Pdha1 – Pyruvate dehydrogenase E1 component subunit alpha, somatic form, mitochondrial, Mus musculus [P35486] (entries 1 to 298 of 596)

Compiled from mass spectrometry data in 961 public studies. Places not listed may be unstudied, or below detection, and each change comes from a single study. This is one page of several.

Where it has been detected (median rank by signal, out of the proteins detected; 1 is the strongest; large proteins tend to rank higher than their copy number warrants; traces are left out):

  adipose tissue: rank 36 of 6500 (1 study)
  brown adipose tissue: rank 42 of 3800 (12 studies, middle half 33 to 50)
  left ventricle: rank 50 of 4600 (7 studies, 35 to 82)
  left atrium: rank 58 of 5300 (2 studies, 48 to 68)
  right ventricle: rank 56 of 4800 (4 studies, 45 to 86)
  right atrium: rank 62 of 5500 (2 studies, 44 to 81)
  Purkinje cells: rank 54 of 2600 (1 study)
  heart left ventricle: rank 56 of 2500 (8 studies, middle half 52 to 67)
  heart infarct border zone: rank 61 of 2900 (1 study)
  heart: rank 74 of 3300 (40 studies, middle half 61 to 85)
  muscle-tendon junction: rank 79 of 3400 (1 study)
  olfactory bulb: rank 82 of 3600 (3 studies, 74 to 140)
  extensor digitorum longus muscle: rank 83 of 3400 (2 studies, 75 to 91)
  cardiomyocytes: rank 58 of 1600 (4 studies, 29 to 83)
  rectus femoris muscle: rank 77 of 2700 (1 study)
  hepatoma cells: rank 140 of 8600 (1 study)
  dorsal root ganglion: rank 140 of 7900 (3 studies, 100 to 740)
  muscle: rank 97 of 3500 (3 studies, 79 to 120)
  soleus muscle: rank 91 of 2700 (9 studies, middle half 90 to 120)
  subcutaneous adipose tissue: rank 140 of 6200 (2 studies, 55 to 220)
  thalamus: rank 130 of 5200 (2 studies, 120 to 140)
  skeletal muscle: rank 100 of 3000 (18 studies, middle half 81 to 120)
  diaphragm: rank 140 of 6100 (1 study)
  hippocampus: rank 120 of 4100 (49 studies, middle half 94 to 180)
  forebrain excitatory neurons: rank 130 of 4700 (1 study)
  midbrain: rank 140 of 5100 (1 study)
  glomeruli: rank 200 of 9700 (1 study)
  cerebral cortex: rank 140 of 4400 (16 studies, middle half 96 to 270)
  intestinal epithelial cells: rank 180 of 7300 (1 study)
  brainstem: rank 130 of 3300 (1 study)
  prefrontal cortex: rank 170 of 5600 (4 studies, 100 to 220)
  gastric epithelial cells: rank 150 of 4400 (1 study)
  hippocampal CA pyramidal cell layer: rank 140 of 3800 (1 study)
  brain: rank 150 of 4400 (46 studies, middle half 110 to 220)
  kidney: rank 160 of 4800 (28 studies, middle half 130 to 200)
  tibialis anterior muscle: rank 100 of 1900 (4 studies, 64 to 100)
  frontal cortex: rank 150 of 4200 (3 studies, 150 to 170)
  corpus callosum: rank 170 of 5100 (2 studies, 120 to 210)
  visceral adipose tissue: rank 190 of 6300 (2 studies, 84 to 290)
  gastrocnemius muscle: rank 110 of 2300 (8 studies, middle half 91 to 140)
  striatum: rank 160 of 4700 (11 studies, middle half 110 to 180)
  subcutaneous white adipose tissue: rank 180 of 6100 (3 studies, 160 to 200)
  spinal cord: rank 140 of 3300 (6 studies, 110 to 250)
  type II pneumocytes: rank 100 of 1600 (1 study)
  skeletal muscle fibers: rank 100 of 1500 (3 studies, 85 to 140)
  quadriceps muscle: rank 150 of 3100 (3 studies, 130 to 240)
  hypothalamus: rank 170 of 3900 (9 studies, middle half 150 to 210)
  gonadal adipose tissue: rank 230 of 6400 (1 study)
  cerebellum: rank 170 of 3500 (12 studies, middle half 140 to 260)
  triceps brachii muscle: rank 130 of 2000 (1 study)
  pancreatic islets: rank 220 of 5500 (7 studies, 160 to 500)
  hippocampal neurons: rank 260 of 7300 (2 studies, 160 to 360)
  cortex: rank 160 of 2500 (5 studies, 140 to 270)
  kidney tubules: rank 250 of 6100 (2 studies, 180 to 320)
  thoracic aorta: rank 210 of 4400 (2 studies, 170 to 260)
  flexor digitorum brevis muscle: rank 130 of 1700 (1 study)
  cultured hippocampal neurons: rank 220 of 4400 (1 study)
  submandibular gland: rank 210 of 3900 (1 study)
  stomach: rank 300 of 7700 (3 studies, 180 to 460)
  mini-oocytes: rank 260 of 6000 (1 study)
  nucleus accumbens: rank 140 of 1700 (4 studies, 88 to 170)
  medial forebrain bundle: rank 140 of 1500 (1 study)
  cardiac outflow tract: rank 280 of 6200 (1 study)
  kidney (Mus musculus with Mouse kidney parvovirus): rank 160 of 2100 (1 study)
  astrocytes: rank 300 of 6800 (2 studies, 160 to 440)
  Neuro-2a cells: rank 260 of 5200 (4 studies, 230 to 410)
  reprogrammed hepatocytes: rank 230 of 3800 (1 study)
  distal colon: rank 290 of 6000 (1 study)
  gonadal white adipocytes: rank 320 of 7600 (1 study)
  primary neurons: rank 270 of 5000 (2 studies, 250 to 290)
  ventral tegmental area: rank 220 of 3200 (1 study)
  circle of Willis: rank 240 of 4000 (1 study)
  colon epithelium (Mus musculus with Citrobacter rodentium): rank 310 of 6300 (1 study)
  motor cortex: rank 180 of 2100 (1 study)
  epididymal white adipose tissue: rank 270 of 4800 (5 studies, 180 to 450)
  C2C12 myotubes: rank 240 of 3700 (4 studies, 190 to 570)
  caudate putamen: rank 160 of 1500 (1 study)
  cortico-hippocampal neurons: rank 250 of 3800 (1 study)
  large intestine: rank 350 of 7300 (1 study)
  dentate gyrus granule cell layer: rank 250 of 3700 (1 study)
  proximal colon: rank 330 of 5900 (1 study)
  mixed forebrain culture: rank 240 of 3300 (1 study)
  sperm: rank 280 of 4200 (3 studies, 210 to 630)
  medial prefrontal cortex: rank 210 of 2400 (1 study)
  cerebral microvessels: rank 210 of 2300 (1 study)
  thymus: rank 380 of 7800 (3 studies, 280 to 600)
  dentate gyrus: rank 270 of 3800 (2 studies, 250 to 290)
  GT1-7 cells: rank 260 of 3700 (1 study)
  ventral mesencephalon: rank 170 of 1500 (1 study)
  lymph node fibroblastic reticular cells: rank 230 of 2800 (1 study)
  aortic arch: rank 190 of 1700 (3 studies, 130 to 550)
  pelvis: rank 360 of 6100 (1 study)
  neural retina: rank 370 of 6200 (2 studies, 260 to 480)
  Y1 cells: rank 270 of 3400 (1 study)
  small intestine epithelium: rank 310 of 4200 (2 studies, 220 to 390)
  blastocyst: rank 310 of 4200 (5 studies, 240 to 440)
  glomerulus: rank 320 of 4200 (5 studies, 85 to 440)
  cortical neurons: rank 340 of 4900 (9 studies, middle half 260 to 370)
  activated CD4+ T cells: rank 330 of 4600 (2 studies, 300 to 370)
  mesangial cells: rank 290 of 3500 (1 study)
  neuroblastoma tumor: rank 460 of 8200 (2 studies, 420 to 510)
  alveolar type 2 cells: rank 310 of 3700 (1 study)
  kidney medullary cells: rank 340 of 4200 (1 study)
  gastruloids: rank 370 of 5000 (1 study)
  brain endothelial cells: rank 290 of 3100 (7 studies, 170 to 470)
  hematopoietic progenitor cells: rank 440 of 6600 (1 study)
  kidney glomerulus: rank 510 of 8800 (1 study)
  forebrain: rank 370 of 4700 (2 studies, 160 to 590)
  paw skin: rank 460 of 6900 (2 studies, 370 to 560)
  embryonic heart ventricle: rank 120 of 500 (1 study)
  naive CD4+ T cells: rank 350 of 3800 (3 studies, 200 to 650)
  podocytes: rank 420 of 5500 (2 studies, 360 to 490)
  spinal cord stem cell cultures: rank 400 of 4900 (1 study)
  forearm bone: rank 460 of 6400 (1 study)
  aortic root: rank 290 of 2400 (1 study)
  bone marrow inflammatory monocytes: rank 480 of 6700 (1 study)
  superior mesenteric artery: rank 290 of 2400 (1 study)
  cortical neurons (Mus musculus with West Nile virus): rank 420 of 4800 (1 study)
  splenic red pulp macrophages: rank 480 of 6400 (1 study)
  peritoneal macrophages: rank 500 of 6800 (1 study)
  sublingual gland: rank 380 of 3900 (1 study)
  colon epithelial cells: rank 420 of 4700 (5 studies, 160 to 1200)
  lung fibroblasts: rank 530 of 7100 (1 study)
  hematopoietic stem cells: rank 440 of 4900 (2 studies, 370 to 520)
  MEF cells: rank 460 of 5100 (1 study)
  osteoclasts: rank 370 of 3400 (1 study)
  inhibitory forebrain neurons: rank 400 of 3800 (1 study)
  lung: rank 460 of 5000 (21 studies, middle half 400 to 660)
  BV-2 cells: rank 510 of 6000 (5 studies, 380 to 950)
  suprachiasmatic nucleus: rank 250 of 1500 (1 study)
  sciatic nerve: rank 490 of 5500 (6 studies, 120 to 2000)
  morula: rank 330 of 2400 (4 studies, 140 to 480)
  primary myoblasts: rank 470 of 5000 (2 studies, 270 to 670)
  germinal vesicle oocytes: rank 410 of 3800 (2 studies, 240 to 570)
  pancreatic epithelial cells: rank 490 of 5400 (1 study)
  calvaria: rank 450 of 4600 (1 study)
  glomerular endothelial cells: rank 420 of 4000 (1 study)
  late 2-cell embryo: rank 480 of 5200 (2 studies, 410 to 560)
  small intestine: rank 480 of 5200 (3 studies, 400 to 1500)
  aorta: rank 350 of 2800 (6 studies, 110 to 430)
  bone marrow-derived dendritic cells (Mus musculus with Murine coronavirus): rank 340 of 2600 (1 study)
  retina: rank 380 of 3000 (16 studies, middle half 290 to 500)
  microglia: rank 520 of 5600 (10 studies, middle half 430 to 680)
  ear dermis: rank 310 of 2000 (1 study)
  cortical astrocytes: rank 440 of 3900 (2 studies, 420 to 460)
  IMG microglial cells: rank 620 of 7700 (2 studies, 620 to 630)
  C2C12 cells: rank 550 of 6100 (2 studies, 520 to 590)
  liver: rank 480 of 4500 (96 studies, middle half 380 to 610)
  trachea: rank 260 of 1300 (1 study)
  fibroblasts: rank 580 of 6400 (2 studies, 540 to 610)
  late 1-cell embryo: rank 530 of 5200 (2 studies, 440 to 610)
  nucleus pulposus: rank 480 of 4300 (1 study)
  cecum: rank 480 of 4200 (1 study)
  T cells: rank 530 of 5100 (4 studies, 140 to 1100)
  spleen B cells: rank 580 of 5900 (2 studies, 500 to 660)
  embryo: rank 550 of 5400 (2 studies, 390 to 720)
  spleen: rank 620 of 6600 (11 studies, middle half 530 to 720)
  heart endothelial cells: rank 220 of 820 (1 study)
  primary hepatocytes: rank 540 of 4900 (2 studies, 330 to 750)
  B16-F10 cells: rank 660 of 7400 (1 study)
  intestinal organoids: rank 530 of 4600 (3 studies, 470 to 1100)
  pancreas: rank 540 of 4800 (4 studies, 300 to 640)
  embryonic stem cells: rank 550 of 4900 (26 studies, middle half 450 to 700)
  lineage-negative bone marrow cells: rank 500 of 4000 (1 study)
  lung tumor: rank 570 of 5000 (2 studies, 280 to 850)
  activated B cells: rank 710 of 7800 (2 studies, 660 to 750)
  back skin dermis: rank 350 of 1900 (1 study)
  mIMCD-3 cells: rank 570 of 5100 (2 studies, 550 to 590)
  tendon: rank 440 of 3000 (2 studies, 160 to 710)
  CD4+ T cells: rank 630 of 6100 (9 studies, middle half 510 to 740)
  NSC-34 cells: rank 650 of 6300 (1 study)
  cortical cultures (Mus musculus with Human alphaherpesvirus 1): rank 520 of 4100 (1 study)
  colon (Mus musculus with Citrobacter rodentium): rank 560 of 4700 (1 study)
  back skin: rank 490 of 3600 (1 study)
  cancer-associated fibroblasts: rank 610 of 5500 (1 study)
  macrophages: rank 610 of 5500 (2 studies, 450 to 770)
  MIN6 cells: rank 620 of 5600 (2 studies, 470 to 770)
  femur: rank 500 of 3700 (2 studies, 480 to 520)
  CGR8 cells: rank 640 of 6000 (1 study)
  EpH4 cells: rank 350 of 1800 (1 study)
  spinal cord neural stem cells: rank 610 of 5400 (1 study)
  CD8+ T cells: rank 670 of 6500 (15 studies, middle half 540 to 880)
  pluripotent stem cells: rank 700 of 7000 (1 study)
  jejunum: rank 560 of 4500 (4 studies, 260 to 1300)
  N9 microglia: rank 670 of 6300 (1 study)
  spermatogonia: rank 650 of 5900 (2 studies, 520 to 780)
  preosteoclasts: rank 630 of 5600 (1 study)
  AML12 cells: rank 540 of 4100 (3 studies, 380 to 1700)
  Hoxb8-FL cells: rank 430 of 2600 (1 study)
  calvarial osteoblasts: rank 590 of 4800 (1 study)
  posterior presomitic mesoderm: rank 730 of 7400 (1 study)
  hepatocytes: rank 530 of 3900 (5 studies, 200 to 1400)
  B16 cells: rank 640 of 5600 (1 study)
  MII oocytes: rank 530 of 3800 (4 studies, 420 to 670)
  lung adenocarcinoma cells: rank 650 of 5500 (1 study)
  lymph node T cells: rank 740 of 7000 (1 study)
  somites: rank 760 of 7500 (1 study)
  spinal cord macrophages: rank 810 of 8400 (1 study)
  embryonic cerebral cortex: rank 700 of 6200 (2 studies, 330 to 1100)
  B cells: rank 700 of 6000 (3 studies, 580 to 1100)
  muscle stem cells: rank 690 of 5900 (2 studies, 560 to 810)
  Th17 cells: rank 620 of 4600 (2 studies, 500 to 730)
  cortical cultures: rank 600 of 4200 (1 study)
  oocytes: rank 410 of 2000 (8 studies, middle half 260 to 520)
  immortalized bone marrow-derived macrophages: rank 610 of 4400 (5 studies, 540 to 880)
  anterior presomitic mesoderm: rank 800 of 7500 (1 study)
  colon: rank 550 of 3400 (11 studies, middle half 460 to 600)
  NIH-3T3 cells: rank 610 of 4300 (9 studies, middle half 570 to 820)
  Paneth cells (Mus musculus with Salmonella enterica): rank 630 of 4600 (1 study)
  liver-recruited macrophages: rank 640 of 4600 (1 study)
  LM3 cells: rank 720 of 5800 (1 study)
  middle cerebral artery: rank 310 of 1100 (1 study)
  marginal zone B cells: rank 660 of 4900 (1 study)
  colon enterocytes: rank 370 of 1500 (1 study)
  embryonic fibroblasts: rank 660 of 4800 (26 studies, middle half 510 to 780)
  splenic marginal zone B cells: rank 670 of 4900 (1 study)
  blood progenitor cells: rank 870 of 8300 (1 study)
  tenocytes: rank 760 of 6200 (1 study)
  bone marrow-derived dendritic cells: rank 520 of 2900 (2 studies, 290 to 740)
  colon absorptive progenitor cells: rank 390 of 1600 (1 study)
  skeletal muscle endothelial cells: rank 270 of 810 (1 study)
  NCU10K cells: rank 580 of 3600 (1 study)
  Hoxb8-derived macrophages: rank 690 of 5100 (2 studies, 520 to 870)
  Paneth cells: rank 660 of 4600 (1 study)
  gonadal white adipose tissue: rank 320 of 1000 (1 study)
  naive CD8+ T cells: rank 680 of 4700 (2 studies, 560 to 800)
  ovary: rank 830 of 6900 (2 studies, 640 to 1000)
  bEnd.3 cells: rank 730 of 5300 (2 studies, 600 to 870)
  skin fibroblasts: rank 740 of 5400 (1 study)
  intestine: rank 790 of 6000 (4 studies, 400 to 1000)
  fetal liver HSPCs: rank 620 of 3800 (1 study)
  colon crypt stem cells: rank 410 of 1600 (1 study)
  8-cell embryo: rank 450 of 1900 (4 studies, 280 to 610)
  kidney cortex: rank 430 of 1700 (2 studies, 170 to 680)
  bone marrow: rank 700 of 4400 (4 studies, 260 to 1000)
  iKras PDAC cells: rank 750 of 5100 (1 study)
  natural killer cells: rank 720 of 4600 (2 studies, 580 to 860)
  lacrimal gland: rank 410 of 1500 (1 study)
  cytotoxic T cells: rank 870 of 6600 (5 studies, 760 to 960)
  4-cell embryo: rank 450 of 1700 (4 studies, 370 to 540)
  retinal progenitor cells: rank 740 of 4700 (1 study)
  T-cell blasts: rank 700 of 4100 (1 study)
  CLU177 cells: rank 700 of 4100 (1 study)
  LLC cells: rank 810 of 5500 (1 study)
  peritoneal exudate cells: rank 760 of 4700 (1 study)
  prostate: rank 620 of 3100 (2 studies, 510 to 730)
  neural stem cells: rank 660 of 3600 (4 studies, 250 to 1300)
  LSK hematopoietic stem and progenitor cells: rank 440 of 1500 (1 study)
  J774A.1 cells: rank 870 of 5900 (1 study)
  bone marrow neutrophils: rank 690 of 3700 (4 studies, 430 to 1400)
  γδT17 cells: rank 890 of 6100 (1 study)
  blood basophils: rank 700 of 3700 (1 study)
  bone marrow pro/pre-B cells: rank 740 of 4200 (1 study)
  PMJ2-R cells: rank 220 of 370 (1 study)
  head: rank 880 of 5800 (1 study)
  carotid artery: rank 200 of 300 (1 study)
  ileum: rank 460 of 1600 (3 studies, 450 to 500)
  small cell lung cancer cells: rank 890 of 5700 (1 study)
  3T3-L1 adipocytes: rank 640 of 3000 (1 study)
  full-grown oocytes: rank 690 of 3200 (2 studies, 350 to 1000)
  hippocampal slice culture: rank 520 of 1800 (1 study)
  bone marrow-derived macrophages: rank 810 of 4300 (12 studies, middle half 490 to 1000)
  lung endothelial cells: rank 370 of 900 (1 study)
  cochlea: rank 440 of 1300 (1 study)
  spleen T cells: rank 720 of 3300 (1 study)
  cultured microglia: rank 1100 of 7000 (1 study)
  RAW264.7 cells: rank 890 of 4900 (5 studies, 410 to 1000)
  cornea: rank 430 of 1100 (1 study)
  leukemia stem cells: rank 990 of 6100 (2 studies, 650 to 1300)
  peritoneal mast cells: rank 880 of 4700 (1 study)
  skin: rank 660 of 2600 (4 studies, 340 to 810)
  BMA3.1A7 cells: rank 960 of 5500 (1 study)
  MPC3 cells: rank 650 of 2500 (1 study)
  metaphase II oocytes: rank 530 of 1600 (1 study)
  pericytes: rank 930 of 5000 (1 study)
  pancreatic cancer organoids: rank 940 of 5100 (1 study)
  2-cell embryo: rank 570 of 1800 (2 studies, 490 to 650)
  small mesenteric artery: rank 440 of 1100 (1 study)
  liver sinusoidal endothelial cells: rank 1100 of 6500 (1 study)
  preCFU-E bone marrow progenitors: rank 900 of 4400 (1 study)
  Hepa 1-6 cells: rank 1100 of 6100 (2 studies, 950 to 1200)
  oocytes and preimplantation embryos: rank 700 of 2600 (1 study)
  MH22a cells: rank 1100 of 6300 (1 study)
  cone photoreceptors: rank 460 of 1100 (1 study)
  cardiac endothelial cells: rank 640 of 2100 (1 study)
  pancreatic cancer cells: rank 1200 of 7100 (1 study)
  pulmonary artery smooth muscle cells: rank 660 of 2200 (1 study)
  AML cells: rank 1100 of 5600 (1 study)
  splenic CD4+ T cells: rank 590 of 1700 (1 study)
  Ba/F3 cells: rank 1000 of 4900 (3 studies, 880 to 1200)
  1-cell embryo: rank 650 of 2000 (2 studies, 510 to 800)
  dorsal root ganglion macrophages: rank 630 of 1900 (1 study)
  Th2 cells: rank 1200 of 7200 (2 studies, 850 to 1600)
  activated splenocytes: rank 1000 of 5000 (1 study)
  renal proximal tubule cells: rank 660 of 2000 (1 study)
  immortalized macrophages: rank 880 of 3400 (2 studies, 590 to 1200)
  granulosa cells: rank 860 of 3200 (1 study)
  forepaw: rank 900 of 3500 (1 study)